## Tryptophan--tRNA ligase, mitochondrial (WARS2), Homo sapiens (entries 1 to 221 of 443)

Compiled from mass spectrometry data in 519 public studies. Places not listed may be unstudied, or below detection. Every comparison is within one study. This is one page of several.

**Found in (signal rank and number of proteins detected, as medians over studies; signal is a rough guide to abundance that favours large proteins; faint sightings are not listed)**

LPS141 cells | #260 of 6600 (1 study)
PEO1 cells | #840 of 6300 (1 study)
pancreatic cancer cells | #680 of 4000 (1 study)
KYSE-270 cells | #1200 of 8300 (1 study)
prostate tumor orthograft (Homo sapiens with Mus musculus) | #810 of 3000 (1 study)
CD34+ hematopoietic stem/progenitor cells | #1400 of 7000 (1 study)
143B cells | #1300 of 4500 (1 study)
SK-MEL-28 cells | #1700 of 7000 (2 studies, 1600 to 1700)
occipital artery | #1300 of 4200 (1 study)
DAOY cells | #1700 of 7000 (1 study)
OV231 cells | #1800 of 7200 (1 study)
BT-20 cells | #1900 of 8100 (1 study)
temporal artery | #1400 of 4200 (1 study)
low-grade serous ovarian carcinoma cell lines | #1600 of 5500 (1 study)
cancer cell lines | #1900 of 6900 (2 studies, 1500 to 2200)
myotubes | #1700 of 4800 (1 study)
jejunal enterocytes | #1900 of 6200 (1 study)
valve interstitial cells | #2200 of 7600 (1 study)
PSN1 cells | #2400 of 8900 (1 study)
heart left ventricle | #2100 of 6800 (2 studies, 1500 to 2600)
kidney cortex | #2000 of 6200 (1 study)
kidney tubulointerstitium | #2100 of 6800 (1 study)
left atrium | #1900 of 5300 (1 study)
left ventricle | #2000 of 5600 (4 studies, 1600 to 2300)
LNCaP AI cells | #2200 of 6700 (1 study)
exocrine pancreas parenchyma | #2100 of 5900 (1 study)
subcutaneous adipose tissue | #1700 of 3900 (1 study)
iPSC-derived cardioids | #1900 of 4600 (1 study)
right atrium | #2000 of 5200 (2 studies, 1900 to 2100)
synovial membrane | #2300 of 7000 (1 study)
Flp-In T-REx 293 cells | #2600 of 8300 (1 study)
mammary xenograft tumor (Homo sapiens with Mus musculus) | #2600 of 8100 (1 study)
iPSC-derived endothelial cells | #2400 of 6700 (1 study)
retinal pigment epithelium | #2400 of 7100 (1 study)
MCF7 and T47D cells | #2500 of 7400 (1 study)
OVCAR-3 cells | #2700 of 8700 (2 studies, 1300 to 4100)
SK-MEL-2 cells | #2300 of 6600 (1 study)
nasal epithelium ALI culture (Homo sapiens with Severe acute respiratory syndrome coronavirus 2) | #1900 of 4300 (1 study)
A431/CCKBR cells | #1700 of 3500 (1 study)
KM12 cells | #1900 of 4300 (1 study)
OV81.2 cells | #2500 of 7200 (1 study)
nasal epithelium ALI culture | #2000 of 4300 (1 study)
1321N1 cells | #3100 of 11000 (1 study)
bone marrow plasma cells | #2300 of 5900 (1 study)
adrenal medulla | #1500 of 2400 (1 study)
HSC-6 cells | #1700 of 3200 (1 study)
myocardium | #2400 of 6000 (1 study)
heart | #1700 of 3100 (2 studies, 1200 to 2200)
glioblastoma cells | #2900 of 8700 (2 studies, 2600 to 3200)
mesangial cells | #2600 of 6800 (1 study)
WM239A cells | #2600 of 7200 (1 study)
colorectal cancer organoids | #2500 of 6200 (3 studies, 1800 to 3600)
293T cells | #2700 of 7600 (1 study)
tumor | #2500 of 6200 (1 study)
LNCaP cells | #2500 of 6100 (6 studies, 1100 to 4200)
RC-K8 cells | #2800 of 7800 (1 study)
skin tumor | #2600 of 6500 (1 study)
mesenchymal stem cells | #2700 of 7200 (2 studies, 2400 to 3000)
293T cells (Homo sapiens with Severe acute respiratory syndrome coronavirus 2) | #2800 of 7600 (1 study)
KCNR cells | #3000 of 8700 (1 study)
Hs 578T cells | #2500 of 5800 (1 study)
GP2d cells | #2700 of 6700 (1 study)
intestinal epithelial cell monolayers | #2400 of 5500 (1 study)
pancreas | #2400 of 5400 (2 studies, 1000 to 3800)
AML cells | #2600 of 6000 (3 studies, 2000 to 3300)
MEL202 R625G-DEG cells | #3000 of 7900 (1 study)
JJN-3 cells | #3100 of 8400 (1 study)
kidney tubules | #2400 of 5000 (1 study)
OMM2.3 cells | #2000 of 3300 (1 study)
A431 cells | #3100 of 8000 (2 studies, 2500 to 3600)
prostate cancer cells | #3400 of 9600 (1 study)
HepAD38 cells | #2300 of 4400 (1 study)
AGS cells | #2500 of 5300 (3 studies, 2000 to 4600)
interventricular septum | #2600 of 5400 (1 study)
SU.86.86 cells | #3100 of 7900 (1 study)
KM12C cells | #2900 of 6800 (1 study)
patient-derived tumoroids | #2900 of 6600 (1 study)
pericytes | #2900 of 6500 (1 study)
DKFZ-BT66 cells | #2700 of 5700 (1 study)
jejunal mucosa | #2900 of 6400 (1 study)
SK-N-BE(2) cells | #3000 of 6800 (2 studies, 2000 to 3900)
Mast97 cells | #3400 of 8700 (1 study)
Huh7 cells (Homo sapiens with Severe acute respiratory syndrome coronavirus 2) | #3200 of 7600 (1 study)
RERF-LC-KJ cells | #2100 of 3300 (1 study)
bronchial epithelial cells (Homo sapiens with Severe acute respiratory syndrome-related coronavirus) | #2700 of 5400 (1 study)
MV4-11 cells | #2800 of 6000 (5 studies, 2100 to 4700)
sperm | #3000 of 6800 (2 studies, 2900 to 3100)
A1847 cells | #2400 of 4400 (1 study)
OCI-AML3 cells | #2400 of 4300 (1 study)
HMy2.C1R cells | #3200 of 7700 (1 study)
LP-1 cells | #3300 of 8100 (1 study)
kidney | #2500 of 4500 (3 studies, 850 to 2800)
HepG2 cells | #3200 of 7200 (15 studies, middle half 2100 to 3400)
cancer-associated fibroblasts | #3100 of 6700 (2 studies, 2500 to 3600)
HEK293T cells | #3000 of 6300 (28 studies, middle half 2700 to 3600)
NCI-H1975 cells | #3400 of 7900 (1 study)
thoracic aorta | #3100 of 6800 (1 study)
Huh7 cells (Homo sapiens with MERS coronavirus) | #3200 of 6900 (1 study)
esophagus | #2600 of 4700 (2 studies, 2200 to 3000)
pericytes (Homo sapiens with Severe acute respiratory syndrome coronavirus 2) | #3100 of 6500 (1 study)
Huh7 cells | #3300 of 7500 (6 studies, 2900 to 4100)
bronchial epithelial cells | #2800 of 5500 (1 study)
T47D cells | #2700 of 5000 (2 studies, 2000 to 3400)
liver spheroids | #3000 of 5900 (1 study)
Flp-In 293 cells | #3400 of 7700 (1 study)
breast tumor | #2600 of 4600 (3 studies, 2500 to 3500)
MCF10A cells | #3300 of 7200 (5 studies, 1900 to 4400)
Merkel cell carcinoma xenograft tumor (Homo sapiens with Mus musculus) | #4000 of 11000 (1 study)
pericytes (Homo sapiens with Human immunodeficiency virus 1 with Severe acute respiratory syndrome coronavirus 2) | #3100 of 6500 (1 study)
iPSC-derived dopaminergic neurons | #3600 of 8800 (1 study)
granulosa cells | #2600 of 4600 (1 study)
honeycomb cyst airway | #2300 of 3500 (1 study)
CD4+ CAR-T cells | #2800 of 5100 (1 study)
THP-1 macrophages (Homo sapiens with Vaccinia virus) | #3300 of 7200 (1 study)
VCaP cells | #3100 of 6300 (2 studies, 3000 to 3200)
testis | #3000 of 5700 (1 study)
proximal tubular epithelial cells | #3100 of 6400 (1 study)
iPSC-derived astrocytes | #3000 of 6000 (2 studies, 1700 to 4400)
craniopharyngioma | #2900 of 5300 (1 study)
MEG-01 cells | #3400 of 7300 (2 studies, 3200 to 3600)
SaOS-2 cells | #2900 of 5400 (2 studies, 1600 to 4200)
HEK293 cells | #3300 of 7100 (30 studies, middle half 2800 to 4000)
Ishikawa cells | #3300 of 6800 (1 study)
prefrontal cortex | #3700 of 8500 (1 study)
colon goblet cells | #3300 of 6800 (1 study)
KMS-34 cells | #2700 of 4700 (1 study)
cardiac organoids | #2900 of 5200 (2 studies, 2300 to 3500)
OVSAHO cells | #2800 of 5000 (1 study)
T-REx-293 cells | #3800 of 8900 (1 study)
colon | #3000 of 5600 (2 studies, 2500 to 3600)
U251 cells | #3000 of 5400 (3 studies, 2400 to 3300)
U2OS cells | #3400 of 7000 (10 studies, middle half 3100 to 4900)
medulloblastoma | #3400 of 7200 (1 study)
HLE-B3 cells | #2800 of 4600 (1 study)
A375R cells | #3100 of 5600 (1 study)
liver | #3200 of 6200 (4 studies, 2500 to 3900)
HEK293T cells (Homo sapiens with Severe acute respiratory syndrome coronavirus 2) | #3000 of 5200 (1 study)
THP-1 macrophages | #3000 of 5600 (4 studies, 3000 to 3600)
white matter | #3400 of 6900 (1 study)
LS1034 cells | #3600 of 7900 (1 study)
COR-L24 cells | #3800 of 8500 (1 study)
UM-UC-3 cells | #3000 of 5200 (1 study)
SEM cells | #3700 of 8100 (1 study)
N/TERT-1 keratinocytes | #3400 of 6900 (1 study)
A549-ACE2 cells | #3000 of 5100 (1 study)
HSMM-C3 cells | #2700 of 4100 (1 study)
MAST109 cells | #3900 of 8700 (1 study)
DKFZ-BT40 cells | #3100 of 5600 (1 study)
HEK293 Flp-In cells | #3800 of 8400 (1 study)
KM12SM cells | #3400 of 6700 (1 study)
BT-549 cells | #3600 of 7200 (2 studies, 2600 to 4500)
lymphoma cell lines | #4000 of 9100 (1 study)
umbilical vein endothelial cells | #3300 of 6200 (2 studies, 2900 to 3700)
A375 cells | #3700 of 8000 (5 studies, 3000 to 5100)
brain | #2600 of 3800 (1 study)
pancreatic stroma | #3100 of 5300 (1 study)
osteosarcoma cells | #3500 of 7100 (1 study)
MCF-7 cells | #3500 of 7000 (14 studies, middle half 3100 to 4000)
Caco-2 cells (Homo sapiens with Severe acute respiratory syndrome coronavirus 2) | #3700 of 7400 (1 study)
hepatocytes | #3100 of 5200 (2 studies, 2800 to 3300)
chronic lymphocytic leukemia cells | #2600 of 3800 (3 studies, 2100 to 3000)
2-cell embryo | #3300 of 6100 (1 study)
telencephalic organoids | #3300 of 5900 (1 study)
NB1 cells | #3900 of 8300 (2 studies, 3100 to 4700)
MDA-MB-231 cells | #3300 of 5800 (14 studies, middle half 2900 to 3600)
mobilized peripheral blood CD34+ cells | #3900 of 8300 (1 study)
liver metastasis | #3600 of 7000 (1 study)
leukemic stem/progenitor cells | #3800 of 7800 (1 study)
HAP1 cells | #3700 of 7100 (8 studies, middle half 3300 to 4400)
THP-1 cells | #3400 of 6100 (10 studies, middle half 2600 to 3600)
acute myeloid leukemia cells | #2800 of 4300 (1 study)
DLD-1 cells | #4100 of 8900 (3 studies, 2500 to 5000)
jejunal enteroids | #3600 of 6700 (1 study)
LM3 cells | #3200 of 5300 (1 study)
LS180 cells | #4600 of 11000 (1 study)
astrocytes (Homo sapiens with Human immunodeficiency virus 1 with Severe acute respiratory syndrome coronavirus 2) | #3300 of 5600 (1 study)
D283 Med cells | #4300 of 9600 (1 study)
adrenal gland | #3600 of 6900 (2 studies, 2700 to 4500)
OVCAR-8 cells | #3500 of 6300 (2 studies, 3000 to 4000)
primary hepatocytes | #3200 of 5400 (2 studies, 3100 to 3300)
OECM-1 cells | #3600 of 6700 (1 study)
induced pluripotent stem cells | #3900 of 7900 (9 studies, middle half 3800 to 4900)
germinal vesicle oocytes | #3400 of 6000 (1 study)
HL-60 cells | #3300 of 5700 (3 studies, 2400 to 3800)
GSC456 glioblastoma stem cells | #3700 of 7000 (1 study)
H460 cells | #3600 of 6500 (1 study)
BLM cells | #3900 of 7700 (1 study)
PLB-985 cells | #3400 of 5900 (1 study)
K562 cells | #3700 of 6900 (15 studies, middle half 3000 to 4200)
K029A cells | #3600 of 6600 (1 study)
SK-BR-3 cells | #3300 of 5600 (1 study)
gastric cancer cell lines | #3900 of 7500 (1 study)
ovarian carcinoma | #3000 of 4400 (1 study)
MOLM-13 cells | #3900 of 7600 (2 studies)
Calu-3 cells | #3800 of 7400 (2 studies, 3300 to 4300)
MDA-MB-468 cells | #3700 of 6700 (3 studies, 3300 to 4100)
MIA PaCa-2 cells | #3700 of 6800 (5 studies, 3300 to 4800)
BE(2)-C cells | #3900 of 7400 (1 study)
astrocytes (Homo sapiens with Severe acute respiratory syndrome coronavirus 2) | #3400 of 5600 (1 study)
enteroids | #3600 of 6300 (1 study)
kidney tubular epithelial cells | #4300 of 9200 (1 study)
Calu-3 cells (Homo sapiens with Severe acute respiratory syndrome coronavirus 2) | #3900 of 7400 (3 studies, 3300 to 4500)
giant cell tumor of bone cells | #3800 of 7000 (1 study)
intestinal organoid monolayers (Homo sapiens with microbial community) | #3600 of 6300 (1 study)
H4 cells | #3300 of 5100 (1 study)
cerebral cortex | #3400 of 5600 (1 study)
substantia nigra | #3200 of 5000 (2 studies, 3100 to 3400)
HFFF-TERT fibroblasts (Homo sapiens with Vaccinia virus) | #3500 of 5800 (1 study)
colorectal tumor | #3800 of 7000 (2 studies, 2500 to 5100)
keratinocytes | #3200 of 4900 (1 study)
iPSC-derived microglia | #3700 of 6500 (1 study)
THP-1 cells (Homo sapiens with Semliki Forest virus) | #3200 of 4900 (1 study)
T-ALL cells | #4000 of 7500 (1 study)
NALM-6 cells | #4100 of 8100 (1 study)
T2 cells | #3100 of 4700 (1 study)
synovial fibroblasts | #3500 of 6000 (1 study)
SCaBER cells | #3400 of 5400 (1 study)
astrocytes | #3500 of 5600 (1 study)
SW620 cells | #3800 of 6800 (3 studies, 2600 to 5100)
organotypic epidermis | #3800 of 6700 (1 study)
colorectal adenoma | #3400 of 5200 (2 studies, 3100 to 3600)